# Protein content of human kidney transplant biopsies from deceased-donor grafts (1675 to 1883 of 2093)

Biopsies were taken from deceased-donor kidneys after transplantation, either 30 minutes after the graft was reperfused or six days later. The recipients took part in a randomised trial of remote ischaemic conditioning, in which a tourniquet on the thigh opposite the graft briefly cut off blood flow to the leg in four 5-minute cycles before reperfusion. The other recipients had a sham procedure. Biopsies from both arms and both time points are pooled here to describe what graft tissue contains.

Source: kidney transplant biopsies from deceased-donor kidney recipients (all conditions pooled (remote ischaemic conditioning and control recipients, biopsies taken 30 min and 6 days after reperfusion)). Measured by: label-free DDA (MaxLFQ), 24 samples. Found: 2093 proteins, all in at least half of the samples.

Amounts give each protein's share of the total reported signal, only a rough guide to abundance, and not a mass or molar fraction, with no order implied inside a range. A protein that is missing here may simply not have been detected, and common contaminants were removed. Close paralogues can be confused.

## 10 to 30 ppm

| Gene | Accession | Protein |
| --- | --- | --- |
| ACBD3 | Q9H3P7 | Golgi resident protein GCP60 |
| ACLY | P53396 | ATP-citrate synthase |
| ACSS1 | Q9NUB1 | Acetyl-coenzyme A synthetase 2-like, mitochondrial |
| ADI1 | Q9BV57 | Acireductone dioxygenase |
| APOO | Q9BUR5 | MICOS complex subunit MIC26 |
| ARFGAP2 | Q8N6H7 | ADP-ribosylation factor GTPase-activating protein 2 |
| ARPP19 | P56211 | cAMP-regulated phosphoprotein 19 |
| ATXN2 | Q99700 | Ataxin-2 |
| BACC1 | Q8IXM2 | BPTF-associated chromatin complex component 1 |
| BPNT1 | O95861 | 3'(2'),5'-bisphosphate nucleotidase 1 |
| C1QB | P02746 | Complement C1q subcomponent subunit B |
| C4A | P0C0L4 | Complement C4-A |
| CALML4 | Q96GE6 | Calmodulin-like protein 4 |
| CCDC93 | Q567U6 | Coiled-coil domain-containing protein 93 |
| CDH2 | P19022 | Cadherin-2 |
| CDHR2 | Q9BYE9 | Cadherin-related family member 2 |
| CHI3L1 | P36222 | Chitinase-3-like protein 1 |
| CHTOP | Q9Y3Y2 | Chromatin target of PRMT1 protein |
| CLPB | Q9H078 | Mitochondrial disaggregase |
| COPA | P53621 | Coatomer subunit alpha |
| COPZ1 | P61923 | Coatomer subunit zeta-1 |
| DDOST | P39656 | Dolichyl-diphosphooligosaccharide--protein glycosyltransferase 48 kDa subunit |
| DNASE2 | O00115 | Deoxyribonuclease-2-alpha |
| EIF3F | O00303 | Eukaryotic translation initiation factor 3 subunit F |
| EIF4A1 | P60842 | Eukaryotic initiation factor 4A-I |
| EIF5 | P55010 | Eukaryotic translation initiation factor 5 |
| ELANE | P08246 | Neutrophil elastase |
| EML4 | Q9HC35 | Echinoderm microtubule-associated protein-like 4 |
| FAM120A | Q9NZB2 | Constitutive coactivator of PPAR-gamma-like protein 1 |
| FBLN5 | Q9UBX5 | Fibulin-5 |
| FDXR | P22570 | NADPH:adrenodoxin oxidoreductase, mitochondrial |
| FKBP15 | Q5T1M5 | FK506-binding protein 15 |
| FUBP1 | Q96AE4 | Far upstream element-binding protein 1 |
| GALT | P07902 | Galactose-1-phosphate uridylyltransferase |
| GSPT1 | P15170 | Eukaryotic peptide chain release factor GTP-binding subunit ERF3A |
| HDDC2 | Q7Z4H3 | 5'-deoxynucleotidase HDDC2 |
| HOOK3 | Q86VS8 | Protein Hook homolog 3 |
| HSPA4L | O95757 | Heat shock 70 kDa protein 4L |
| HTRA2 | O43464 | Serine protease HTRA2, mitochondrial |
| IL18 | Q14116 | Interleukin-18 |
| ILF2 | Q12905 | Interleukin enhancer-binding factor 2 |
| LAMTOR1 | Q6IAA8 | Ragulator complex protein LAMTOR1 |
| LSM6 | P62312 | U6 snRNA-associated Sm-like protein LSm6 |
| LTBP4 | Q8N2S1 | Latent-transforming growth factor beta-binding protein 4 |
| LXN | Q9BS40 | Latexin |
| MARS1 | P56192 | Methionine--tRNA ligase, cytoplasmic |
| MFAP1 | P55081 | Microfibrillar-associated protein 1 |
| MPI | P34949 | Mannose-6-phosphate isomerase |
| MPP1 | Q00013 | 55 kDa erythrocyte membrane protein |
| MROH2B | Q7Z745 | Maestro heat-like repeat-containing protein family member 2B |
| MYG1 | Q9HB07 | MYG1 exonuclease |
| MYO1C | O00159 | Unconventional myosin-Ic |
| NARS1 | O43776 | Asparagine--tRNA ligase, cytoplasmic |
| NCBP2 | P52298 | Nuclear cap-binding protein subunit 2 |
| NDUFC2 | O95298 | NADH dehydrogenase [ubiquinone] 1 subunit C2 |
| OCIAD2 | Q56VL3 | OCIA domain-containing protein 2 |
| PABPC4 | Q13310 | Polyadenylate-binding protein 4 |
| PBDC1 | Q9BVG4 | Protein PBDC1 |
| POLDIP3 | Q9BY77 | Polymerase delta-interacting protein 3 |
| POLR2C | P19387 | DNA-directed RNA polymerase II subunit RPB3 |
| PPFIBP1 | Q86W92 | Liprin-beta-1 |
| PPIL3 | Q9H2H8 | Peptidyl-prolyl cis-trans isomerase-like 3 |
| PPM1G | O15355 | Protein phosphatase 1G |
| PPP2CB | P62714 | Serine/threonine-protein phosphatase 2A catalytic subunit beta isoform |
| PRPF19 | Q9UMS4 | Pre-mRNA-processing factor 19 |
| PRRC1 | Q96M27 | Protein PRRC1 |
| PRUNE2 | Q8WUY3 | Protein prune homolog 2 |
| QKI | Q96PU8 | KH domain-containing RNA-binding protein QKI |
| RAB1B | Q9H0U4 | Ras-related protein Rab-1B |
| RAE1 | P78406 | mRNA export factor RAE1 |
| RBMS1/RBMS3 | P29558 | RNA-binding motif, single-stranded-interacting protein 1 |
| RPIA | P49247 | Ribose-5-phosphate isomerase |
| RPL10A | P62906 | Large ribosomal subunit protein uL1 |
| RPL22 | P35268 | Large ribosomal subunit protein eL22 |
| RPL5 | P46777 | Large ribosomal subunit protein uL18 |
| RPL7A | P62424 | Large ribosomal subunit protein eL8 |
| RPL9 | P32969 | Large ribosomal subunit protein uL6 |
| RPN2 | P04844 | Dolichyl-diphosphooligosaccharide--protein glycosyltransferase subunit 2 |
| RPS10/RPS10P5 | P46783 | Small ribosomal subunit protein eS10 |
| RUFY1 | Q96T51 | RUN and FYVE domain-containing protein 1 |
| SARS1 | P49591 | Serine--tRNA ligase, cytoplasmic |
| SBDS | Q9Y3A5 | Ribosome maturation protein SBDS |
| SDCBP | O00560 | Syntenin-1 |
| SLC25A1 | P53007 | Tricarboxylate transport protein, mitochondrial |
| SLC27A2 | O14975 | Long-chain fatty acid transport protein 2 |
| SMS | P52788 | Spermine synthase |
| SMTN | P53814 | Smoothelin |
| SUGCT | Q9HAC7 | Succinyl-CoA:glutarate CoA-transferase |
| TCEAL4 | Q96EI5 | Transcription elongation factor A protein-like 4 |
| TOMM22 | Q9NS69 | Mitochondrial import receptor subunit TOM22 homolog |
| TSC22D1 | Q15714 | TSC22 domain family protein 1 |
| UBL4A | P11441 | Ubiquitin-like protein 4A |
| USP14 | P54578 | Ubiquitin carboxyl-terminal hydrolase 14 |
| VPS35 | Q96QK1 | Vacuolar protein sorting-associated protein 35 |
| ZNF326 | Q5BKZ1 | DBIRD complex subunit ZNF326 |

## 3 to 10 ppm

| Symbol | Protein id | Name |
| --- | --- | --- |
| AARS1 | P49588 | Alanine--tRNA ligase, cytoplasmic |
| ACAN | P16112 | Aggrecan core protein |
| ACSM3 | Q53FZ2 | Acyl-coenzyme A synthetase ACSM3, mitochondrial |
| AIF1 | P55008 | Allograft inflammatory factor 1 |
| ANK2 | Q01484 | Ankyrin-2 |
| ANKS4B | Q8N8V4 | Ankyrin repeat and SAM domain-containing protein 4B |
| APOF | Q13790 | Apolipoprotein F |
| ARPC1B | O15143 | Actin-related protein 2/3 complex subunit 1B |
| ASPA | P45381 | Aspartoacylase |
| ATG3 | Q9NT62 | Ubiquitin-like-conjugating enzyme ATG3 |
| ATP6V0D1 | P61421 | V-type proton ATPase subunit d 1 |
| BCLAF1 | Q9NYF8 | Bcl-2-associated transcription factor 1 |
| C1S | P09871 | Complement C1s subcomponent |
| CD99 | P14209 | CD99 antigen |
| CDKN1B | P46527 | Cyclin-dependent kinase inhibitor 1B |
| CFDP1 | Q9UEE9 | Craniofacial development protein 1 |
| CFHR3 | Q02985 | Complement factor H-related protein 3 |
| CIAPIN1 | Q6FI81 | Anamorsin |
| CLIC5 | Q9NZA1 | Chloride intracellular channel protein 5 |
| CRAT | P43155 | Carnitine O-acetyltransferase |
| DARS1 | P14868 | Aspartate--tRNA ligase, cytoplasmic |
| DDI2 | Q5TDH0 | Protein DDI1 homolog 2 |
| DHTKD1 | Q96HY7 | 2-oxoadipate dehydrogenase complex component E1 |
| EIF3H | O15372 | Eukaryotic translation initiation factor 3 subunit H |
| EML2 | O95834 | Echinoderm microtubule-associated protein-like 2 |
| ENOPH1 | Q9UHY7 | Enolase-phosphatase E1 |
| ENTPD5 | O75356 | Nucleoside diphosphate phosphatase ENTPD5 |
| EPRS1 | P07814 | Bifunctional glutamate/proline--tRNA ligase |
| F13B | P05160 | Coagulation factor XIII B chain |
| FERMT2 | Q96AC1 | Fermitin family homolog 2 |
| FGF1 | P05230 | Fibroblast growth factor 1 |
| FGGY | Q96C11 | FGGY carbohydrate kinase domain-containing protein |
| FKBP5 | Q13451 | Peptidyl-prolyl cis-trans isomerase FKBP5 |
| FLOT2 | Q14254 | Flotillin-2 |
| GLG1 | Q92896 | Golgi apparatus protein 1 |
| GOLGA3 | Q08378 | Golgin subfamily A member 3 |
| GOLGA4 | Q13439 | Golgin subfamily A member 4 |
| GUK1 | Q16774 | Guanylate kinase |
| HDGFL2 | Q7Z4V5 | Hepatoma-derived growth factor-related protein 2 |
| HKDC1 | Q2TB90 | Hexokinase HKDC1 |
| HPRT1 | P00492 | Hypoxanthine-guanine phosphoribosyltransferase |
| HTATSF1 | O43719 | 17S U2 SnRNP complex component HTATSF1 |
| IGFBP6 | P24592 | Insulin-like growth factor-binding protein 6 |
| ITIH3 | Q06033 | Inter-alpha-trypsin inhibitor heavy chain H3 |
| KYNU | Q16719 | Kynureninase |
| LUZP1 | Q86V48 | Leucine zipper protein 1 |
| MFAP2 | P55001 | Microfibrillar-associated protein 2 |
| MFGE8 | Q08431 | Lactadherin |
| MGST1 | P10620 | Microsomal glutathione S-transferase 1 |
| MRPL44 | Q9H9J2 | Large ribosomal subunit protein mL44 |
| MRPS23 | Q9Y3D9 | Small ribosomal subunit protein mS23 |
| MRPS35 | P82673 | Small ribosomal subunit protein mS35 |
| MXRA7 | P84157 | Matrix-remodeling-associated protein 7 |
| NCSTN | Q92542 | Nicastrin |
| NDUFB6 | O95139 | NADH dehydrogenase [ubiquinone] 1 beta subcomplex subunit 6 |
| NDUFS7 | O75251 | NADH dehydrogenase [ubiquinone] iron-sulfur protein 7, mitochondrial |
| NFKB1 | P19838 | Nuclear factor NF-kappa-B p105 subunit |
| NPTN | Q9Y639 | Neuroplastin |
| NQO1 | P15559 | NAD(P)H dehydrogenase [quinone] 1 |
| NTPCR | Q9BSD7 | Cancer-related nucleoside-triphosphatase |
| NUP214 | P35658 | Nuclear pore complex protein Nup214 |
| NUP98 | P52948 | Nuclear pore complex protein Nup98-Nup96 |
| PARVA | Q9NVD7 | Alpha-parvin |
| PGRMC2 | O15173 | Membrane-associated progesterone receptor component 2 |
| PMPCA | Q10713 | Mitochondrial-processing peptidase subunit alpha |
| POR | P16435 | NADPH--cytochrome P450 reductase |
| PPP1R9B | Q96SB3 | Neurabin-2 |
| PSMD11 | O00231 | 26S proteasome non-ATPase regulatory subunit 11 |
| PTGES2 | Q9H7Z7 | Prostaglandin E synthase 2 |
| PYM1 | Q9BRP8 | Partner of Y14 and mago |
| RAB10 | P61026 | Ras-related protein Rab-10 |
| RABL3 | Q5HYI8 | Rab-like protein 3 |
| RABL6 | Q3YEC7 | Rab-like protein 6 |
| RALA | P11233 | Ras-related protein Ral-A |
| RBMXL1 | Q96E39 | RNA binding motif protein, X-linked-like-1 |
| RCSD1 | Q6JBY9 | CapZ-interacting protein |
| RPL10 | P27635 | Large ribosomal subunit protein uL16 |
| RPL18 | Q07020 | Large ribosomal subunit protein eL18 |
| RPS9 | P46781 | Small ribosomal subunit protein uS4 |
| SAT2 | Q96F10 | Thialysine N-epsilon-acetyltransferase |
| SCARB2 | Q14108 | Lysosome membrane protein 2 |
| SCO1 | O75880 | Protein SCO1 homolog, mitochondrial |
| SELENOF | O60613 | Selenoprotein F |
| SEPTIN8 | Q92599 | Septin-8 |
| SH3GL2 | Q99962 | Endophilin-A1 |
| SIRT5 | Q9NXA8 | NAD-dependent protein deacylase sirtuin-5, mitochondrial |
| SLAIN2 | Q9P270 | SLAIN motif-containing protein 2 |
| SLC13A3 | Q8WWT9 | Na(+)/dicarboxylate cotransporter 3 |
| SLC25A24 | Q6NUK1 | Mitochondrial adenyl nucleotide antiporter SLC25A24 |
| SLC25A6 | P12236 | ADP/ATP translocase 3 |
| SLC5A1 | P13866 | Sodium/glucose cotransporter 1 |
| SPART | Q8N0X7 | Spartin |
| SPG11 | Q96JI7 | Spatacsin |
| SPRYD4 | Q8WW59 | SPRY domain-containing protein 4 |
| SQOR | Q9Y6N5 | Sulfide:quinone oxidoreductase, mitochondrial |
| SRRM2 | Q9UQ35 | Serine/arginine repetitive matrix protein 2 |
| SSR1 | P43307 | Translocon-associated protein subunit alpha |
| SVIL | O95425 | Supervillin |
| TCEA1 | P23193 | Transcription elongation factor A protein 1 |
| TIMM8A | O60220 | Mitochondrial import inner membrane translocase subunit Tim8 A |
| TOM1L1 | O75674 | TOM1-like protein 1 |
| TRIP10 | Q15642 | Cdc42-interacting protein 4 |
| TRIP6 | Q15654 | Thyroid receptor-interacting protein 6 |
| UBE2M | P61081 | NEDD8-conjugating enzyme Ubc12 |
| UBQLN2 | Q9UHD9 | Ubiquilin-2 |
| UFD1 | Q92890 | Ubiquitin recognition factor in ER-associated degradation protein 1 |
| UGT1A6/UGT1A1/UGT1A5/… | P19224 | UDP-glucuronosyltransferase 1A6 |
| VPS37B | Q9H9H4 | Vacuolar protein sorting-associated protein 37B |
| WDR77 | Q9BQA1 | Methylosome protein WDR77 |
| XPNPEP1 | Q9NQW7 | Xaa-Pro aminopeptidase 1 |
| YTHDF2 | Q9Y5A9 | YTH domain-containing family protein 2 |
| ZC3H14 | Q6PJT7 | Zinc finger CCCH domain-containing protein 14 |
| ZNF428 | Q96B54 | Zinc finger protein 428 |
| ZNRD2 | O60232 | Protein ZNRD2 |